== Mus musculus Amigo1 (Amphoterin-induced protein 1) [Q80ZD8] ==

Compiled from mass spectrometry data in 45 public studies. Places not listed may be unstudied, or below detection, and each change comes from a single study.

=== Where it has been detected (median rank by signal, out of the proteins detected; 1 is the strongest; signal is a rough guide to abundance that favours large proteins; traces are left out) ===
* MIN6 cells [rank 1500 of 8300 (1 study)]
* cortex [rank 1800 of 6700 (1 study)]
* forearm bone [rank 2000 of 6400 (1 study)]
* pelvis [rank 2400 of 6100 (1 study)]
* femur [rank 2800 of 6200 (1 study)]
* hippocampus [rank 3200 of 6700 (7 studies, 2100 to 3400)]
* prefrontal cortex [rank 3300 of 6200 (3 studies, 3200 to 3400)]
* hypothalamus [rank 3600 of 6700 (4 studies, 3200 to 4600)]
* dorsal root ganglion [rank 3900 of 7900 (3 studies, 2900 to 4400)]
* thalamus [rank 4500 of 8800 (1 study)]
* cerebral cortex [rank 4000 of 6900 (6 studies, 2400 to 4600)]
* cerebellum [rank 4200 of 6900 (1 study)]
* striatum [rank 4800 of 8800 (1 study)]
* brain [rank 4300 of 6900 (13 studies, middle half 3400 to 4700)]
* cortical neurons [rank 4900 of 8600 (1 study)]
* retina [rank 4700 of 7700 (1 study)]
* hippocampal neurons [rank 5500 of 8000 (1 study)]
* liver [rank 6400 of 11000 (1 study)]
* kidney [rank 7100 of 11000 (1 study)]

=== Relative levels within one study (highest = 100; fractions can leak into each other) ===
* brain 100, liver 33, kidney 23

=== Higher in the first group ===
* cell-surface proteins captured from mouse M1 myeloid leukemia cells | MARCH1 overexpression vs control vector | 1.6x (n=5)

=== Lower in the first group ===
* corpus callosum of mice | lysolecithin lesion at 14 dpi vs no injection | 1.6x (n=5)

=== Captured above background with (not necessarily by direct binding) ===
* primary hippocampal neurons from wild-type neonatal mice cultured to DIV12, biotinylated by antibody-guided proximity labeling | anti-IgLON5 antibody-induced IgLON5 cluster proximity labeling vs control IgG labeling | quantified only in anti-IgLON5 (n=4)

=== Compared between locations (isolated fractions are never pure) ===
* Mus musculus | dorsal spinal cord vs dorsal root ganglia | 2.1x lower (n=6)
* Mus musculus | kidney vs brain | 4.3x lower (n=2)
* Mus musculus | liver vs brain | 3.1x lower (n=2)

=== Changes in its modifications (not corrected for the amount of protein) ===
* S476 phosphorylation (Q80ZD8): hippocampus of adult male C57BL/6N mice | pilocarpine-induced status epilepticus vs mock treatment, both 24 h after, diazepam given to both | 1.3x lower (n=4)